M0WJV7 – Uncharacterized protein in Hordeum vulgare

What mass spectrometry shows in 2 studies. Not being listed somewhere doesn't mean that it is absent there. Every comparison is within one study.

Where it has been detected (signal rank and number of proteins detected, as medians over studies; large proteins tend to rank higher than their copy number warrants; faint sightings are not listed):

* root; no. 360 of 1900 (1 study)
* root tip; no. 520 of 3900 (1 study)
* shoot; no. 400 of 1800 (1 study)